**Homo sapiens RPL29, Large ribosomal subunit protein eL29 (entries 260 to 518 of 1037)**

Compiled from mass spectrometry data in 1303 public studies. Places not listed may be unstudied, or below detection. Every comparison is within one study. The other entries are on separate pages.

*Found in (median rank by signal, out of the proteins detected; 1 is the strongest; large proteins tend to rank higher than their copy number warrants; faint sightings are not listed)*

SU.86.86 cells — no. 630 of 7900 (1 study)
KG-1 cells — no. 550 of 6000 (1 study)
PC-3 cells — no. 580 of 6600 (8 studies, middle half 470 to 740)
Huh7 cells (Homo sapiens with Poliovirus) — no. 300 of 1800 (1 study)
epidermis — no. 340 of 2200 (2 studies, 240 to 440)
OCI-AML3 cells — no. 470 of 4300 (3 studies, 160 to 610)
A549 cells — no. 560 of 6200 (27 studies, middle half 230 to 980)
dermal microvascular endothelial cells — no. 590 of 6700 (2 studies, 190 to 990)
differentiated neural progenitor cells — no. 550 of 5900 (1 study)
AGS cells — no. 530 of 5300 (3 studies, 170 to 530)
stem cell-derived cardiomyocyte aggregates — no. 460 of 4000 (1 study)
pancreatic ductal adenocarcinoma cells — no. 280 of 1400 (1 study)
Mast97 cells — no. 680 of 8700 (1 study)
CD8+ T cells — no. 360 of 2400 (4 studies, 130 to 530)
T47D cells — no. 450 of 3800 (3 studies, 400 to 550)
anus — no. 370 of 2600 (1 study)
SNU-C5 cells (Homo sapiens with Escherichia coli) — no. 700 of 9100 (1 study)
mesenchymal stem cells — no. 510 of 4800 (4 studies, 220 to 2700)
colorectal tumor — no. 530 of 5100 (4 studies, 410 to 1400)
Calu-3 cells — no. 640 of 7400 (2 studies, 39 to 1200)
1321N1 cells — no. 770 of 11000 (1 study)
Panc-1 cells — no. 560 of 5600 (8 studies, middle half 330 to 880)
HaCaT cells — no. 420 of 3200 (8 studies, middle half 300 to 770)
DAOY cells — no. 580 of 5900 (2 studies, 160 to 1000)
VL-17A cells — no. 590 of 6100 (1 study)
DLD-1 cells — no. 460 of 3800 (9 studies, middle half 290 to 510)
SNU-475 cells — no. 240 of 1000 (1 study)
cardiac fibroblasts — no. 480 of 3900 (1 study)
activated CD4+ T cells — no. 450 of 3400 (1 study)
HFF-1 cells — no. 520 of 4700 (4 studies, 290 to 960)
KG-1a cells — no. 600 of 6000 (1 study)
SNU-C5 cells — no. 690 of 8000 (1 study)
OKF6/TERT1 cells — no. 500 of 4100 (1 study)
PNT1A cells — no. 570 of 5300 (1 study)
bone marrow stromal cells — no. 420 of 2800 (2 studies)
triple-negative breast cancer cells — no. 380 of 2300 (1 study)
SET-2 cells — no. 610 of 5900 (1 study)
VCaP cells — no. 640 of 6300 (2 studies, 380 to 890)
HFF-1 cells (Homo sapiens with Monkeypox virus) — no. 440 of 3000 (1 study)
HSC-6 cells — no. 460 of 3200 (1 study)
H4 neuroglioma cells — no. 480 of 3500 (1 study)
MOLT-16 cells — no. 470 of 3400 (1 study)
leukemic stem/progenitor cells — no. 720 of 7800 (1 study)
distal colon — no. 320 of 1600 (1 study)
Caco-2 cells — no. 570 of 4900 (6 studies, 83 to 900)
bone marrow — no. 510 of 3800 (2 studies, 480 to 540)
MM.1S cells — no. 620 of 5600 (8 studies, middle half 260 to 730)
podocytes — no. 420 of 2700 (2 studies, 400 to 450)
THP-1 cells (Homo sapiens with Mycobacterium marinum) — no. 450 of 3100 (1 study)
C3A cells — no. 480 of 3400 (1 study)
TT cells — no. 740 of 8100 (1 study)
skin fibroblasts — no. 520 of 3900 (10 studies, middle half 210 to 870)
THP-1 macrophages — no. 520 of 4000 (10 studies, middle half 400 to 820)
prostate tumor orthograft (Homo sapiens with Mus musculus) — no. 450 of 3000 (1 study)
germinal vesicle oocytes — no. 640 of 6000 (1 study)
SW620 cells — no. 590 of 5000 (4 studies, 300 to 840)
SKM-1 cells — no. 640 of 6000 (1 study)
PC-3 and PC-3M cells — no. 430 of 2600 (1 study)
CD4+CCR6+ T cells — no. 590 of 5000 (1 study)
EOL-1 cells — no. 640 of 5900 (1 study)
mobilized peripheral blood CD34+ cells — no. 770 of 8300 (1 study)
U251 cells — no. 620 of 5400 (3 studies, 210 to 1600)
intestinal organoid monolayers (Homo sapiens with microbial community) — no. 670 of 6300 (1 study)
SW480 cells — no. 670 of 6100 (8 studies, middle half 330 to 1300)
adipose-derived stem cells — no. 470 of 3100 (1 study)
HCT-15 cells — no. 650 of 5900 (2 studies, 280 to 1000)
tumor pericytes — no. 650 of 5600 (1 study)
HFFF2 cells — no. 710 of 6700 (1 study)
LNCaP cells — no. 610 of 5000 (8 studies, middle half 350 to 960)
ACHN cells — no. 510 of 3400 (1 study)
pericytes — no. 700 of 6500 (1 study)
exocrine pancreas parenchyma — no. 430 of 2500 (1 study)
NT2-D1 cells — no. 610 of 4800 (1 study)
iPSC-derived cardiac cells — no. 720 of 6800 (1 study)
WM239A cells — no. 740 of 7200 (1 study)
BEAS-2B cells — no. 630 of 5100 (2 studies, 67 to 1200)
H226 cells — no. 490 of 3100 (1 study)
SeAx cells — no. 520 of 3500 (1 study)
MO3.13 cells — no. 360 of 1700 (3 studies, 240 to 870)
EBC-1 cells — no. 620 of 5000 (2 studies, 98 to 1100)
bone marrow stromal stem cells — no. 540 of 3700 (1 study)
prostate cancer cells — no. 590 of 4500 (4 studies, 120 to 1200)
D283 Med cells — no. 870 of 9600 (1 study)
microglia — no. 760 of 7200 (1 study)
2102Ep cells — no. 500 of 3200 (1 study)
iPSC-derived neural stem cells — no. 350 of 1500 (1 study)
proximal colon — no. 350 of 1600 (1 study)
carotid atherosclerotic plaque — no. 600 of 4400 (1 study)
interventricular septum — no. 660 of 5400 (1 study)
olfactory bulb — no. 520 of 3300 (1 study)
neuroblastoma cells — no. 560 of 3800 (1 study)
WM-266-4 cells — no. 450 of 2500 (1 study)
pancreatic cancer cells — no. 720 of 6300 (3 studies, 99 to 1000)
ventricular zone — no. 460 of 2600 (1 study)
RS4;11 cells — no. 690 of 5800 (1 study)
MCF7 cells — no. 590 of 4200 (31 studies, middle half 240 to 1000)
adrenal gland — no. 730 of 6300 (3 studies, 410 to 1100)
ME-1 cells — no. 700 of 5800 (1 study)
RPTEC/TERT1 cells — no. 530 of 3300 (2 studies, 510 to 550)
pancreatic islets — no. 590 of 4100 (4 studies, 27 to 810)
myoblasts — no. 540 of 3400 (1 study)
T2 cells — no. 640 of 4700 (1 study)
Caki-2 cells — no. 430 of 2100 (2 studies, 260 to 590)
ECRF24 cells — no. 540 of 3300 (1 study)
synovial fibroblasts — no. 600 of 4100 (2 studies, 190 to 1000)
OE19 cells — no. 540 of 3200 (1 study)
ascending colon — no. 450 of 2300 (1 study)
astrocytes (Homo sapiens with Human immunodeficiency virus 1 with Severe acute respiratory syndrome coronavirus 2) — no. 710 of 5600 (1 study)
MRC-5 cells — no. 460 of 2400 (2 studies, 310 to 620)
Mono-Mac-6 cells — no. 740 of 6000 (1 study)
amnion — no. 440 of 2100 (1 study)
breast tumor — no. 580 of 3700 (8 studies, middle half 380 to 860)
293T cells — no. 700 of 5400 (2 studies, 420 to 980)
skull bone marrow — no. 630 of 4300 (1 study)
myoblasts (Homo sapiens with Zika virus) — no. 550 of 3300 (1 study)
SW1990 cells — no. 800 of 7000 (1 study)
MDA-MB-231 cells — no. 620 of 4100 (30 studies, middle half 330 to 930)
CCRF-CEM cells — no. 580 of 3600 (1 study)
induced regulatory T cells — no. 570 of 3500 (1 study)
COR-L24 cells — no. 890 of 8500 (1 study)
valve interstitial cells — no. 840 of 7600 (1 study)
HL-60 cells — no. 710 of 5400 (5 studies, 390 to 2300)
induced neurons — no. 650 of 4600 (4 studies, 150 to 1300)
SW1463 cells — no. 900 of 8600 (1 study)
SK-N-BE(2) cells (Homo sapiens with Human alphaherpesvirus 3) — no. 730 of 5600 (1 study)
astrocytes (Homo sapiens with Severe acute respiratory syndrome coronavirus 2) — no. 730 of 5600 (1 study)
OMM2.3 cells — no. 560 of 3300 (1 study)
cortical plate — no. 500 of 2600 (1 study)
SW480 and SW620 cells — no. 600 of 3700 (1 study)
OCI-AML5 cells — no. 770 of 5900 (1 study)
embryoid bodies — no. 860 of 7200 (1 study)
SUIT-2 cells — no. 480 of 2300 (2 studies, 480 to 490)
P12-ICHIKAWA cells — no. 580 of 3300 (1 study)
HCC1937 cells — no. 650 of 4100 (1 study)
jejunal enterocytes — no. 800 of 6200 (1 study)
786-O cells — no. 380 of 1400 (2 studies, 250 to 500)
HEL92.1.7 cells — no. 780 of 5800 (1 study)
thoracic aorta — no. 850 of 6800 (1 study)
AML blasts — no. 780 of 5800 (2 studies, 410 to 1200)
dermal lymphatic endothelial cells — no. 700 of 4600 (1 study)
granulosa cells — no. 610 of 3400 (3 studies, 170 to 870)
K029A cells — no. 850 of 6600 (1 study)
Expi293F cells — no. 610 of 3400 (1 study)
A549 cells (Homo sapiens with Influenza A virus) — no. 880 of 7100 (4 studies, 560 to 1100)
DKFZ-BT40 cells — no. 790 of 5600 (1 study)
1BR3-hTERT cells — no. 900 of 7400 (1 study)
lung tumor — no. 750 of 5100 (4 studies, 66 to 960)
liver microtissues — no. 390 of 1300 (1 study)
Kasumi-1 cells — no. 730 of 4500 (3 studies, 220 to 2400)
293T cells (Homo sapiens with Severe acute respiratory syndrome coronavirus 2) — no. 960 of 7600 (1 study)
Caki-1 cells — no. 520 of 2200 (3 studies, 240 to 1200)
BT-549 cells — no. 820 of 5400 (2 studies, 140 to 1500)
SCC13 cells — no. 730 of 4400 (1 study)
monocyte-derived mature dendritic cells (Homo sapiens with Human alphaherpesvirus 2) — no. 690 of 3900 (1 study)
HPDE cells — no. 560 of 2500 (1 study)
mature monocyte-derived dendritic cells (Homo sapiens with human herpesvirus 2) — no. 700 of 3800 (1 study)
KM12L4a cells — no. 840 of 5600 (1 study)
subcutaneous adipose tissue — no. 780 of 4800 (2 studies, 560 to 1000)
H1688 cells — no. 520 of 2200 (1 study)
Ishikawa cells — no. 820 of 5400 (2 studies, 240 to 1400)
HPB-ALL cells — no. 640 of 3200 (1 study)
kidney tubules — no. 800 of 5000 (1 study)
HCC38 cells — no. 350 of 960 (1 study)
fibroblasts (Homo sapiens with human cytomegalovirus) — no. 920 of 6600 (1 study)
HFF-1 cells (Homo sapiens with Human betaherpesvirus 5) — no. 810 of 5100 (1 study)
cerebral organoids — no. 840 of 5400 (9 studies, middle half 460 to 1100)
AML cells — no. 870 of 5800 (4 studies, 240 to 3100)
HLE-B3 cells — no. 780 of 4600 (1 study)
iPSC-derived cardiomyocytes — no. 880 of 6000 (5 studies, 260 to 1500)
aortic valve — no. 710 of 3800 (1 study)
SaOS-2 cells — no. 840 of 5400 (2 studies, 280 to 1400)
naive T cells — no. 850 of 5400 (1 study)
dental pulp stem cells — no. 760 of 4400 (1 study)
2-cell embryo — no. 910 of 6100 (1 study)
primary hepatocytes — no. 820 of 4900 (3 studies, 800 to 1000)
ovarian carcinoma — no. 770 of 4400 (1 study)
aortic smooth muscle cells — no. 840 of 5300 (1 study)
keratinocytes — no. 750 of 4100 (6 studies, 140 to 1300)
bone marrow mesenchymal stromal cells — no. 820 of 4800 (2 studies, 780 to 850)
iPSC-derived neural stem cells (Homo sapiens with Zika virus) — no. 460 of 1500 (1 study)
neural stem cell spheroids — no. 610 of 2600 (1 study)
PL45 cells — no. 590 of 2500 (1 study)
brain — no. 800 of 4500 (4 studies, 620 to 1400)
hepatocytes — no. 710 of 3500 (7 studies, 470 to 1000)
MCF7 and T47D cells — no. 1000 of 7400 (1 study)
breast — no. 920 of 5900 (3 studies, 330 to 1900)
iPSC-derived neurons — no. 1000 of 6900 (5 studies, 190 to 4200)
thyroid — no. 530 of 1900 (1 study)
UMRC-2 cells — no. 600 of 2400 (1 study)
pancreatic duct-like organoids — no. 860 of 5000 (2 studies, 850 to 880)
liver — no. 860 of 4800 (14 studies, middle half 580 to 1400)
HSB-2 cells — no. 710 of 3300 (1 study)
epidermis of skin equivalent — no. 750 of 3700 (1 study)
glioblastoma stem cells — no. 680 of 2900 (2 studies, 550 to 800)
NB4 cells — no. 880 of 4900 (2 studies, 600 to 1200)
honeycomb cyst airway — no. 750 of 3500 (1 study)
RPMI-8226 cells — no. 880 of 4900 (3 studies, 780 to 1200)
terminal ileum — no. 500 of 1500 (1 study)
jejunal mucosa — no. 1000 of 6400 (1 study)
PEER cells — no. 750 of 3400 (1 study)
Hs 766T cells — no. 680 of 2700 (1 study)
iPSC-derived neural stem cells (Homo sapiens with Dengue virus) — no. 500 of 1500 (1 study)
peripheral blood mononuclear cells — no. 1000 of 6100 (4 studies, 180 to 3700)
mammary xenograft tumor (Homo sapiens with Mus musculus) — no. 1200 of 8100 (1 study)
HFFF-TERT fibroblasts (Homo sapiens with Vaccinia virus) — no. 1100 of 6900 (2 studies, 1000 to 1200)
451Lu cells — no. 830 of 4000 (1 study)
cultured breast cell line — no. 1100 of 6900 (1 study)
LOUCY cells — no. 800 of 3600 (1 study)
buccal epithelial cells — no. 280 of 440 (1 study)
kidney organoids — no. 820 of 3800 (2 studies, 680 to 960)
HGEK-16 gingival keratinocytes (Homo sapiens with Aggregatibacter aphrophilus with Aggregatibacter actinomycetemcomitans) — no. 760 of 3300 (1 study)
ovarian clear cell carcinoma cells — no. 1000 of 6100 (1 study)
KYSE-270 cells — no. 1200 of 8300 (1 study)
BxPC-3 cells — no. 650 of 2400 (1 study)
A673 cells — no. 1000 of 5900 (2 studies, 730 to 1300)
NB1 cells — no. 1200 of 8300 (2 studies, 400 to 2100)
Ewing sarcoma cells — no. 1200 of 7300 (1 study)
bronchial epithelial cells (Homo sapiens with Severe acute respiratory syndrome coronavirus 2) — no. 990 of 5400 (1 study)
pluripotent stem cell-derived neurons — no. 860 of 4100 (1 study)
MelJuSo cells — no. 970 of 5000 (2 studies, 33 to 1900)
bronchial epithelial cells (Homo sapiens with Severe acute respiratory syndrome-related coronavirus) — no. 1000 of 5400 (1 study)
oral squamous cell carcinoma tissue — no. 560 of 1700 (1 study)
U2OS cells — no. 990 of 5200 (18 studies, middle half 310 to 1900)
HGEK-16 gingival keratinocytes — no. 770 of 3100 (1 study)
RPE1 cells — no. 760 of 3000 (5 studies, 200 to 810)
OMM2.5 cells — no. 800 of 3400 (1 study)
Huh7 cells (Homo sapiens with MERS coronavirus) — no. 1100 of 6900 (1 study)
HFFF-TERT fibroblasts — no. 1200 of 6900 (2 studies, 1100 to 1200)
3D bone model — no. 810 of 3300 (1 study)
peripheral blood leukemia cells — no. 1000 of 5600 (3 studies, 890 to 1300)
lung — no. 780 of 3100 (9 studies, middle half 600 to 1200)
HPAC cells — no. 690 of 2400 (3 studies, 280 to 780)
monocyte-derived mature dendritic cells — no. 880 of 3900 (1 study)
lymph node — no. 630 of 2000 (1 study)
MCF7-TR cells — no. 500 of 1300 (1 study)
iPSC-derived myoblasts — no. 1100 of 5700 (1 study)
SiHa cells (Homo sapiens with Human papillomavirus type 16) — no. 890 of 3900 (1 study)
CFPAC-1 cells — no. 660 of 2200 (2 studies, 640 to 680)
SU-DIPGXIII cells — no. 730 of 2600 (1 study)
thymus — no. 790 of 3100 (1 study)
frontal cortex — no. 1000 of 5300 (2 studies, 850 to 1200)
A549 cells (Homo sapiens with Influenza B virus) — no. 1100 of 5300 (1 study)
SK-N-SH cells (Homo sapiens with Severe acute respiratory syndrome coronavirus 2) — no. 980 of 4600 (1 study)
fibroblasts (Homo sapiens with Human betaherpesvirus 5) — no. 1200 of 6900 (1 study)
air-liquid interface bronchial epithelial cultures (Homo sapiens with Rhinovirus C) — no. 640 of 1900 (1 study)
HGEK-16 gingival keratinocytes (Homo sapiens with Aggregatibacter aphrophilus) — no. 840 of 3300 (1 study)
C1R cells — no. 690 of 2200 (1 study)
ReN-derived astrocytes — no. 710 of 2300 (1 study)
placental villi — no. 840 of 3200 (1 study)
chronic lymphocytic leukemia cells — no. 930 of 4000 (2 studies, 190 to 1700)
placenta — no. 740 of 2500 (1 study)
ML-2 cells — no. 1100 of 5800 (1 study)
KMS-34 cells — no. 1000 of 4700 (1 study)
monocyte-derived mature dendritic cells (Homo sapiens with Human alphaherpesvirus 1) — no. 930 of 3900 (1 study)
Huh7 cells (Homo sapiens with Severe acute respiratory syndrome coronavirus 2) — no. 1100 of 5900 (2 studies, 1100 to 1200)
occipital cortex — no. 920 of 3800 (1 study)
neural stem cells — no. 1400 of 8400 (2 studies, 140 to 2600)
T-REx-293 cells — no. 1300 of 7100 (2 studies, 110 to 2400)
cerebellum — no. 930 of 3800 (2 studies, 740 to 1100)